# TG 50:6

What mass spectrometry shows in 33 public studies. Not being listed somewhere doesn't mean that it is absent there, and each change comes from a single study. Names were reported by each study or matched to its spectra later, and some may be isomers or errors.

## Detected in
* blood plasma (Homo sapiens) | 7 studies
* liver (Mus musculus) | 6 studies
* feces (Homo sapiens) | 2 studies
* blood serum (Mus musculus) | 2 studies
* lung airways (Mus musculus) | 2 studies
* BT-549 cells (Homo sapiens) | 1 study
* subcutaneous adipose tissue (Homo sapiens) | 1 study
* visceral adipose tissue (Homo sapiens) | 1 study
* liver (Homo sapiens) | 1 study
* hepatocytes (Homo sapiens) | 1 study
* thyroid (Homo sapiens) | 1 study
* blood serum (Homo sapiens) | 1 study
* aortic valve (Homo sapiens) | 1 study
* Hep3B cells (Homo sapiens) | 1 study
* juvenile whole animal (Metacarcinus magister) | 1 study
* intestine (Mus musculus) | 1 study
* epididymal adipose tissue (Mus musculus) | 1 study
* skeletal muscle (Mus musculus) | 1 study
* heart (Mus musculus) | 1 study
* inguinal adipose tissue (Mus musculus) | 1 study
* perigonadal adipose tissue (Mus musculus) | 1 study
* blood plasma (Mus musculus) | 1 study
* blood serum (Rattus norvegicus) | 1 study
* kidney (Rattus norvegicus) | 1 study
* blood plasma (Rattus norvegicus) | 1 study
* fruit (Solanum lycopersicum) | 1 study

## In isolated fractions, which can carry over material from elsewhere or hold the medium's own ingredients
* blood plasma, lipoprotein fractions (Mus musculus) | 1 study

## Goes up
* 2 h after GLA-rich meal vs fasting baseline — blood plasma of healthy adults in a meal-challenge crossover study — 11x (n=22)
* 2 h vs 0 h after a control-fat meal — blood plasma of healthy adult volunteers — 3.1x (n=20)
* 2 h vs 0 h after a gamma-linolenic acid (borage oil) meal — blood plasma of healthy adult volunteers — 8.5x (n=22)
* 4 h vs 0 h after a gamma-linolenic acid (borage oil) meal — blood plasma of healthy adult volunteers — 8.2x (n=22)
* 2 h after GLA-rich borage oil meal vs before the meal — blood plasma of healthy adults — 8.1x (n=22)
* 4 h after GLA-rich borage oil meal vs before the meal — blood plasma of healthy adults — 7.7x (n=22)
* 4 h vs 0 h after control fat meal — blood plasma of healthy adults — 2.9x (n=20)
* 2 h vs 0 h after gamma-linolenic acid fat meal — blood plasma of healthy adults — 9.4x (n=22)
* 4 h vs 0 h after gamma-linolenic acid fat meal — blood plasma of healthy adults — 8.7x (n=22)
* 2 h vs 0 h after a gamma-linolenic acid-rich fat meal — blood plasma of healthy adults — 6x (n=22)
* 4 h vs 0 h after a gamma-linolenic acid-rich fat meal — blood plasma of healthy adults — 5.3x (n=22)
* gamma-linolenic acid-rich fat vs control fat meal, 2 h after the meal — blood plasma of healthy adults — 4x (n=20)
* 2 h after GLA fat meal vs baseline — blood plasma of healthy adult volunteers — 28x (n=22)
* 4 h after GLA fat meal vs baseline — blood plasma of healthy adult volunteers — 27x (n=22)
* 4 h after control fat meal vs baseline — blood plasma of healthy adult volunteers — 7.5x (n=20)
* 2 h vs 0 h after control fat meal — blood plasma of healthy adult humans — 6.1x (n=20)
* 4 h vs 0 h after control fat meal — blood plasma of healthy adult humans — 6x (n=20)
* 2 h vs 0 h after gamma-linolenic acid fat meal — blood plasma of healthy adult humans — 18x (n=22)
* 4 h vs 0 h after gamma-linolenic acid fat meal — blood plasma of healthy adult humans — 18x (n=22)
* 4 h after control fat meal vs before the meal — blood plasma of healthy adults — 9.6x (n=20)
* 2 h after GLA-rich borage oil meal vs before the meal — blood plasma of healthy adults — 37x (n=22)
* 4 h after GLA-rich borage oil meal vs before the meal — blood plasma of healthy adults — 35x (n=22)
* enteral nutrition diet vs omnivore diet, day 5 — blood plasma of healthy adult volunteers — 2.4x (n=9)
* trans vs cis unsaturated high-fat diet — blood plasma of Ldlr-/- mice fed a high-fat diet enriched in trans unsaturated fatty acids vs blood plasma of Ldlr-/- mice fed a high-fat diet enriched in cis unsaturated fatty acids — 3.5x (n=10)
* eleostearic acid (25 µM, 8 h) vs vehicle, both with non-targeting siRNA — human BT-549 breast cancer cells — 160x (n=3)
* eleostearic acid (25 µM, 8 h) vs vehicle, both with ACSL1 siRNA — human BT-549 breast cancer cells — 67x (n=3)
* maternal high-fat diet vs maternal control diet, offspring on control diet — liver of adult male C57BL/6 mice — 6.9x (n=5)
* trans-fatty-acid vs cis-fatty-acid high-fat diet — liver of Ldlr-/- mice — 5.4x (n=10)
* ozone vs filtered air, saline-sensitized — microdissected lung airways of adult male BALB/c mice — 1.6x (n=8)
* obese vs lean, subcutaneous depot — subcutaneous white adipose tissue pools from humans — 2.5x (n=3)
* obese vs lean, visceral depot — visceral white adipose tissue pools from humans — 2x (n=3)

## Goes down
* after meal vs before meal, control low-fat diet — blood plasma of rats fed a low-fat control diet — 1.7x (n=10)
* high-fat diet vs low-fat control diet, before meal — blood plasma of rats fed a high-fat diet vs blood plasma of rats fed a low-fat control diet — 3.1x (n=10)
* high-fat diet vs low-fat control diet, after meal — blood plasma of rats fed a high-fat diet vs blood plasma of rats fed a low-fat control diet — 2.8x (n=10)
* myriocin vs no myriocin, both on trans-unsaturated high-fat diet — blood plasma of Ldlr-/- mice fed a high-fat diet enriched in trans unsaturated fatty acids — 1.9x (n=10)
* fasted vs fed in TgL mice after tamoxifen — serum of adult mice — 2.8x (n=4)
* age 24 months vs birth — feces of infants and young children — 12x (n=40)
* aged (112 weeks) vs young (8 weeks) — liver of male C57BL/6J mice — 2.9x (n=5)
* macrophage Hif1a knockout vs wild type, maternal high-fat diet and control diet for offspring — liver of adult male C57BL/6 mice — 11x (n=5)
* house dust mite sensitization vs saline, filtered air — microdissected lung airways of adult male BALB/c mice — 2.5x (n=8)